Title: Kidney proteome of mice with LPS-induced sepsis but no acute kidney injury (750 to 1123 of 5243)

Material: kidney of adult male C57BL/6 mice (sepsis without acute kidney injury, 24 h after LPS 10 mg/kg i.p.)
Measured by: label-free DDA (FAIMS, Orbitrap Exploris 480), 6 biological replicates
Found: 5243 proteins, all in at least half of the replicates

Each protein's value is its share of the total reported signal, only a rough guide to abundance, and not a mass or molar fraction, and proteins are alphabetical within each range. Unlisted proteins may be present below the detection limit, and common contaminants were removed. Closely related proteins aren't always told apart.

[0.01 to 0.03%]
Aars1, Alanine--tRNA ligase, cytoplasmic
Abcb8, Mitochondrial potassium channel ATP-binding subunit
Abcc2, ATP-binding cassette sub-family C member 2
Abcc3, ATP-binding cassette sub-family C member 3
Acot2, Acyl-coenzyme A thioesterase 2, mitochondrial
Acsf3, Malonate--CoA ligase ACSF3, mitochondrial
Acsm5, Acyl-coenzyme A synthetase ACSM5, mitochondrial
Acss2, Acetyl-coenzyme A synthetase, cytoplasmic
Actr1a, Alpha-centractin
Actr2, Actin-related protein 2
Add1, Alpha-adducin
Ago2, Protein argonaute-2
Agps, Alkyldihydroxyacetonephosphate synthase, peroxisomal
Agrn, Agrin
Aif1l, Allograft inflammatory factor 1-like
Alad, Delta-aminolevulinic acid dehydratase
Aldh1b1, Aldehyde dehydrogenase X, mitochondrial
Amt, Aminomethyltransferase, mitochondrial
Ankib1, Ankyrin repeat and IBR domain-containing protein 1
Anxa3, Annexin A3
Ap2b1, AP-2 complex subunit beta
Ap3d1, AP-3 complex subunit delta-1
Apmap, Adipocyte plasma membrane-associated protein
Apoa4, Apolipoprotein A-IV
Apool, MICOS complex subunit Mic27
Arf3, ADP-ribosylation factor 3
Arhgef2, Rho guanine nucleotide exchange factor 2
Arl8b, ADP-ribosylation factor-like protein 8B
Arpc1a, Actin-related protein 2/3 complex subunit 1A
Arpc1b, Actin-related protein 2/3 complex subunit 1B
Arpc3, Actin-related protein 2/3 complex subunit 3
Arpc4, Actin-related protein 2/3 complex subunit 4
Aspa, Aspartoacylase
Atox1, Copper transport protein ATOX1
Atp5pf, ATP synthase peripheral stalk subunit F6, mitochondrial
Atp6v1g1, V-type proton ATPase subunit G 1
Atp9a, Probable phospholipid-transporting ATPase IIA
Bag3, BAG family molecular chaperone regulator 3
Bcap31, B-cell receptor-associated protein 31
Bckdha, 2-oxoisovalerate dehydrogenase subunit alpha, mitochondrial
Bckdhb, 2-oxoisovalerate dehydrogenase subunit beta, mitochondrial
Blvra, Biliverdin reductase A
Blvrb, Flavin reductase (NADPH)
Calu, Calumenin
Capn1, Calpain-1 catalytic subunit
Capn2, Calpain-2 catalytic subunit
Capzb, F-actin-capping protein subunit beta
Cbr1, Carbonyl reductase [NADPH] 1
Cbs, Cystathionine beta-synthase
Ccn2, CCN family member 2
Cd47, Leukocyte surface antigen CD47
Cdc42bpb, Serine/threonine-protein kinase MRCK beta
Cfh, Complement factor H
Chd6, Chromodomain-helicase-DNA-binding protein 6
Clint1, Clathrin interactor 1
Cltb, Clathrin light chain B
Cluh, Clustered mitochondria protein homolog
Cnpy2, Protein canopy homolog 2
Col1a2, Collagen alpha-2(I) chain
Col6a1, Collagen alpha-1(VI) chain
Col6a2, Collagen alpha-2(VI) chain
Colec12, Collectin-12
Comt, Catechol O-methyltransferase
Copb1, Coatomer subunit beta
Coro1b, Coronin-1B
Cp, Ceruloplasmin
Cpne3, Copine-3
Cpox, Oxygen-dependent coproporphyrinogen-III oxidase, mitochondrial
Cpt1b, Carnitine O-palmitoyltransferase 1, muscle isoform
Crip1, Cysteine-rich protein 1
Cse1l, Exportin-2
Csrp1, Cysteine and glycine-rich protein 1
Cstb, Cystatin-B
Ctsb, Cathepsin B
Cttn, Src substrate cortactin
Cyb5r1, NADH-cytochrome b5 reductase 1
Cyfip1, Cytoplasmic FMR1-interacting protein 1
Cyp2a4, Cytochrome P450 2A4
Cyp2e1, Cytochrome P450 2E1
Cyp51a1, Lanosterol 14-alpha demethylase
Ddost, Dolichyl-diphosphooligosaccharide--protein glycosyltransferase 48 kDa subunit
Ddx42, ATP-dependent RNA helicase DDX42
Des, Desmin
Dgat1, Diacylglycerol O-acyltransferase 1
Dhrs1, Dehydrogenase/reductase SDR family member 1
Dhrs7b, Dehydrogenase/reductase SDR family member 7B
Dlg1, Disks large homolog 1
Dmxl1, DmX-like protein 1
Dnaja1, DnaJ homolog subfamily A member 1
Dnaja2, DnaJ homolog subfamily A member 2
Dnm1l, Dynamin-1-like protein
Dnm2, Dynamin-2
Dync1i2, Cytoplasmic dynein 1 intermediate chain 2
Echdc3, Enoyl-CoA hydratase domain-containing protein 3, mitochondrial
Ecpas, Proteasome adapter and scaffold protein ECM29
Eef1b, Elongation factor 1-beta
Ehd4, EH domain-containing protein 4
Eif2s1, Eukaryotic translation initiation factor 2 subunit 1
Eif3b, Eukaryotic translation initiation factor 3 subunit B
Eif3c, Eukaryotic translation initiation factor 3 subunit C
Eif3l, Eukaryotic translation initiation factor 3 subunit L
Eif4g1, Eukaryotic translation initiation factor 4 gamma 1
Elavl1, ELAV-like protein 1
Eml2, Echinoderm microtubule-associated protein-like 2
Epb41, Protein 4.1
Epb41l2, Band 4.1-like protein 2
Ephx1, Epoxide hydrolase 1
Eps15l1, Epidermal growth factor receptor substrate 15-like 1
Eps8l2, Epidermal growth factor receptor kinase substrate 8-like protein 2
Erlin2, Erlin-2
Erp29, Endoplasmic reticulum resident protein 29
Erp44, Endoplasmic reticulum resident protein 44
Fabp4, Fatty acid-binding protein, adipocyte
Fahd1, Oxaloacetate tautomerase FAHD1, mitochondrial
FAM120A, Constitutive coactivator of PPAR-gamma-like protein 1
Farp1, FERM, ARHGEF and pleckstrin domain-containing protein 1
Fermt2, Fermitin family homolog 2
Fhl1, Four and a half LIM domains protein 1
Fkbp3, Peptidyl-prolyl cis-trans isomerase FKBP3
Folr1, Folate receptor alpha
Fth1, Ferritin heavy chain
Fus, RNA-binding protein FUS
Fxr2, RNA-binding protein FXR2
G3bp1, Ras GTPase-activating protein-binding protein 1
G6pdx, Glucose-6-phosphate 1-dehydrogenase X
Gak, Cyclin-G-associated kinase
Galc, Galactocerebrosidase
Galm, Galactose mutarotase
Gas2, Growth arrest-specific protein 2
Gcc2, GRIP and coiled-coil domain-containing protein 2
Gclm, Glutamate--cysteine ligase regulatory subunit
Gcn1, Stalled ribosome sensor GCN1
Gdi1, Rab GDP dissociation inhibitor alpha
Gfm1, Elongation factor G, mitochondrial
Gldc, Glycine dehydrogenase (decarboxylating), mitochondrial
Gls, Glutaminase kidney isoform, mitochondrial
Gmpr, GMP reductase 1
Gna13, Guanine nucleotide-binding protein subunit alpha-13
Gnb2, Guanine nucleotide-binding protein G(I)/G(S)/G(T) subunit beta-2
Gng12, Guanine nucleotide-binding protein G(I)/G(S)/G(O) subunit gamma-12
Gps1, COP9 signalosome complex subunit 1
Gspt1, Eukaryotic peptide chain release factor GTP-binding subunit ERF3A
Gsta4, Glutathione S-transferase A4
Gstt1, Glutathione S-transferase theta-1
Gvin1, Interferon-induced very large GTPase 1
H3c2, Histone H3.2
H6pd, GDH/6PGL endoplasmic bifunctional protein
Hcfc1, Host cell factor 1
Hdgf, Hepatoma-derived growth factor
Hmgb1, High mobility group protein B1
Hnrnpab, Heterogeneous nuclear ribonucleoprotein A/B
Hnrnpd, Heterogeneous nuclear ribonucleoprotein D0
Hnrnpf, Heterogeneous nuclear ribonucleoprotein F
Hnrnph1, Heterogeneous nuclear ribonucleoprotein H
Hnrnpul2, Heterogeneous nuclear ribonucleoprotein U-like protein 2
Hp, Haptoglobin
Hsd11b2, 11-beta-hydroxysteroid dehydrogenase type 2
Hsd17b11, Estradiol 17-beta-dehydrogenase 11
Hsd17b8, (3R)-3-hydroxyacyl-CoA dehydrogenase
Hsdl2, Hydroxysteroid dehydrogenase-like protein 2
Iars1, Isoleucine--tRNA ligase, cytoplasmic
Ide, Insulin-degrading enzyme
Igkc, Immunoglobulin kappa constant
Igkv12-41, Immunoglobulin kappa chain variable 12-41
Ilk, Scaffold protein ILK
Itga1, Integrin alpha-1
Itga3, Integrin alpha-3
Itih4, Inter alpha-trypsin inhibitor, heavy chain 4
Itpr1, Inositol 1,4,5-trisphosphate-gated calcium channel ITPR1
Kars1, Lysine--tRNA ligase
Kgd4, Alpha-ketoglutarate dehydrogenase component 4
Khsrp, Far upstream element-binding protein 2
Klc2, Kinesin light chain 2
Kmo, Kynurenine 3-monooxygenase
Kpnb1, Importin subunit beta-1
Krt7, Keratin, type II cytoskeletal 7
Krt8, Keratin, type II cytoskeletal 8
L1cam, Neural cell adhesion molecule L1
L2hgdh, L-2-hydroxyglutarate dehydrogenase, mitochondrial
Lad1, Ladinin-1
Lama5, Laminin subunit alpha-5
Lamb1, Laminin subunit beta-1
Lamc1, Laminin subunit gamma-1
Lcp1, Plastin-2
Lgals1, Galectin-1
Lima1, LIM domain and actin-binding protein 1
Lin7c, Protein lin-7 homolog C
Llgl2, LLGL scribble cell polarity complex component 2
Lman1, Protein ERGIC-53
Lman2, Vesicular integral-membrane protein VIP36
Lmnb2, Lamin-B2
Lpp, Lipoma-preferred partner homolog
Lyplal1, Lysophospholipase-like protein 1
M6pr, Cation-dependent mannose-6-phosphate receptor
Mapt, Microtubule-associated protein tau
Mat2a, S-adenosylmethionine synthase isoform type-2
Mbnl2, Muscleblind-like protein 2
Mecr, Enoyl-[acyl-carrier-protein] reductase, mitochondrial
Mgst3, Glutathione S-transferase 3, mitochondrial
Mlec, Malectin
Mlycd, Malonyl-CoA decarboxylase, mitochondrial
Mpst, 3-mercaptopyruvate sulfurtransferase
Mrpl37, Large ribosomal subunit protein mL37
Mtco1, Cytochrome c oxidase subunit 1
Mtnd4, NADH-ubiquinone oxidoreductase chain 4
Mtnd4l, NADH-ubiquinone oxidoreductase chain 4L
Mup2, Major urinary protein 2
Myo18a, Unconventional myosin-XVIIIa
Myo1d, Unconventional myosin-Id
Myo5b, Unconventional myosin-Vb
Nadk2, NAD kinase 2, mitochondrial
Napsa, Napsin-A
Nars1, Asparagine--tRNA ligase, cytoplasmic
Nars2, Asparaginyl-tRNA synthetase
Nat8f1, N-acetyltransferase 8F1
Naxe, NAD(P)H-hydrate epimerase
Nccrp1, F-box only protein 50
Nceh1, Neutral cholesterol ester hydrolase 1
Nckap1, Nck-associated protein 1
Ndufab1, Acyl carrier protein, mitochondrial
Ndufb3, NADH dehydrogenase [ubiquinone] 1 beta subcomplex subunit 3
Ndufb6, NADH dehydrogenase [ubiquinone] 1 beta subcomplex subunit 6
Ndufc2, NADH dehydrogenase [ubiquinone] 1 subunit C2
Nherf2, Na(+)/H(+) exchange regulatory cofactor NHE-RF2
Nomo1, BOS complex subunit NOMO1
Nono, Non-POU domain-containing octamer-binding protein
Nox4, NADPH oxidase 4
Npepps, Puromycin-sensitive aminopeptidase
Npl, N-acetylneuraminate lyase
Nqo1, NAD(P)H dehydrogenase [quinone] 1
Nsfl1c, NSFL1 cofactor p47
Nucb1, Nucleobindin-1
Pafah1b1, Platelet-activating factor acetylhydrolase IB subunit beta
Pals2, Protein PALS2
Patj, InaD-like protein
Pdcd10, Programmed cell death protein 10
Pdhx, Pyruvate dehydrogenase protein X component, mitochondrial
Pdia6, Protein disulfide-isomerase A6
Pdk2, [Pyruvate dehydrogenase (acetyl-transferring)] kinase isozyme 2, mitochondrial
Pgls, 6-phosphogluconolactonase
Pgrmc1, Membrane-associated progesterone receptor component 1
Phyh, Phytanoyl-CoA dioxygenase, peroxisomal
Picalm, Phosphatidylinositol-binding clathrin assembly protein
Pip4k2c, Phosphatidylinositol 5-phosphate 4-kinase type-2 gamma
Pip4p1, Type 1 phosphatidylinositol 4,5-bisphosphate 4-phosphatase
Plg, Plasminogen
Plpbp, Pyridoxal phosphate homeostasis protein
Plvap, Plasmalemma vesicle-associated protein
Plxnb2, Plexin-B2
Ppp2cb, Serine/threonine-protein phosphatase 2A catalytic subunit beta isoform
Prkacb, cAMP-dependent protein kinase catalytic subunit beta
Psma2, Proteasome subunit alpha type-2
Psma3, Proteasome subunit alpha type-3
Psma5, Proteasome subunit alpha type-5
Psma6, Proteasome subunit alpha type-6
Psmb5, Proteasome subunit beta type-5
Psmc1, 26S proteasome regulatory subunit 4
Psmc2, 26S proteasome regulatory subunit 7
Psmc5, 26S proteasome regulatory subunit 8
Psmc6, 26S proteasome regulatory subunit 10B
Psmd1, 26S proteasome non-ATPase regulatory subunit 1
Psmd11, 26S proteasome non-ATPase regulatory subunit 11
Psmd3, 26S proteasome non-ATPase regulatory subunit 3
Psmd6, 26S proteasome non-ATPase regulatory subunit 6
Psme1, Proteasome activator complex subunit 1
Ptbp1, Polypyrimidine tract-binding protein 1
Ptges2, Prostaglandin E synthase 2
Ptgr2, Prostaglandin reductase 2
Ptgr3, Prostaglandin reductase-3
Pura, Transcriptional activator protein Pur-alpha
Pxdn, Peroxidasin homolog
Pygb, Glycogen phosphorylase, brain form
Qars1, Glutamine--tRNA ligase
Qprt, Nicotinate-nucleotide pyrophosphorylase [carboxylating]
Rab18, Ras-related protein Rab-18
Rab1b, Ras-related protein Rab-1B
Rac1, Ras-related C3 botulinum toxin substrate 1
Ralb, Ras-related protein Ral-B
Ranbp2, E3 SUMO-protein ligase RanBP2
Rdh16, Retinol dehydrogenase 16
Rnf31, E3 ubiquitin-protein ligase RNF31
Rnpep, Aminopeptidase B
Rpap3, RNA polymerase II-associated protein 3
Rpl5, Large ribosomal subunit protein uL18
Rplp2, Large ribosomal subunit protein P2
Rps10, Small ribosomal subunit protein eS10
Rps12, Small ribosomal subunit protein eS12
Rps14, Small ribosomal subunit protein uS11
Rps16, Small ribosomal subunit protein uS9
Rps20, Small ribosomal subunit protein uS10
Rps21, Small ribosomal subunit protein eS21
Rps25, Small ribosomal subunit protein eS25
Rps3a, Small ribosomal subunit protein eS1
Rsu1, Ras suppressor protein 1
Sacm1l, Phosphatidylinositol-3-phosphatase SAC1
Samd9l, Sterile alpha motif domain-containing protein 9-like
Samhd1, Deoxynucleoside triphosphate triphosphohydrolase SAMHD1
Sars1, Serine--tRNA ligase, cytoplasmic
Scrn2, Secernin-2
Sdhc, Succinate dehydrogenase cytochrome b560 subunit, mitochondrial
Sec22b, Vesicle-trafficking protein SEC22b
Sec23a, Protein transport protein Sec23A
Sec31a, Protein transport protein Sec31A
Sephs2, Selenide, water dikinase 2
Sepsecs, O-phosphoseryl-tRNA(Sec) selenium transferase
Septin11, Septin-11
Serpina1e, Alpha-1-antitrypsin 1-5
Serpinc1, Antithrombin-III
Sf3b3, Splicing factor 3B subunit 3
Shmt1, Serine hydroxymethyltransferase, cytosolic
Slc12a3, Solute carrier family 12 member 3
Slc22a1, Solute carrier family 22 member 1
Slc22a2, Solute carrier family 22 member 2
Slc22a6, Solute carrier family 22 member 6
Slc22a8, Organic anion transporter 3
Slc23a1, Solute carrier family 23 member 1
Slc25a42, Mitochondrial coenzyme A transporter SLC25A42
Slc34a1, Sodium-dependent phosphate transport protein 2A
Slc43a3, Equilibrative nucleobase transporter 1
Slc5a8, Sodium-coupled monocarboxylate transporter 1
Slc6a19, Sodium-dependent neutral amino acid transporter B(0)AT1
Slc7a9, b(0,+)-type amino acid transporter 1
Smarca2, SWI/SNF-related matrix-associated actin-dependent regulator of chromatin subfamily A member 2
Smc3, Structural maintenance of chromosomes protein 3
Snrpd2, Small nuclear ribonucleoprotein Sm D2
Snx1, Sorting nexin-1
Snx3, Sorting nexin-3
Snx6, Sorting nexin-6
Spta1, Spectrin alpha chain, erythrocytic 1
Sptb, Spectrin beta chain, erythrocytic
Sri, Sorcin
Srpra, Signal recognition particle receptor subunit alpha
Srsf1, Serine/arginine-rich splicing factor 1
Ssb, Lupus La protein homolog
Sugct, Succinyl-CoA:glutarate CoA-transferase
Sult1c2, Sulfotransferase 1C2
Syncrip, Heterogeneous nuclear ribonucleoprotein Q
Syne2, Nesprin-2
Tagln, Transgelin
Tapbp, Tapasin
Tardbp, TAR DNA-binding protein 43
Tecr, Very-long-chain enoyl-CoA reductase
Timm44, Mitochondrial import inner membrane translocase subunit TIM44
Tjp1, Tight junction protein 1
Tjp2, Tight junction protein 2
Tln2, Talin-2
Tmed10, Transmembrane emp24 domain-containing protein 10
Tmem126a, Transmembrane protein 126A
Tmod3, Tropomodulin-3
Tomm70, Mitochondrial import receptor subunit TOM70
Tpd52, Tumor protein D52
Tpr, Nucleoprotein TPR
Tpt1, Translationally-controlled tumor protein
Trappc11, Trafficking protein particle complex subunit 11
Ttc38, Tetratricopeptide repeat protein 38
Tubb5, Tubulin beta-5 chain
Twf1, Twinfilin-1
Txndc17, Thioredoxin domain-containing protein 17
Txndc5, Thioredoxin domain-containing protein 5
Txnrd1, Thioredoxin reductase 1, cytoplasmic
Uba5, Ubiquitin-like modifier-activating enzyme 5
Ube2n, Ubiquitin-conjugating enzyme E2 N
Ube2v1, Ubiquitin-conjugating enzyme E2 variant 1
Ube4a, Ubiquitin conjugation factor E4 A
Ubr4, E3 ubiquitin-protein ligase UBR4
Ugdh, UDP-glucose 6-dehydrogenase
Uggt1, UDP-glucose:glycoprotein glucosyltransferase 1
Uroc1, Urocanate hydratase
Uso1, General vesicular transport factor p115
Usp5, Ubiquitin carboxyl-terminal hydrolase 5
Usp9x, Ubiquitin carboxyl-terminal hydrolase 9X
Vapa, Vesicle-associated membrane protein-associated protein A
Washc4, WASH complex subunit 4
Xdh, Xanthine dehydrogenase/oxidase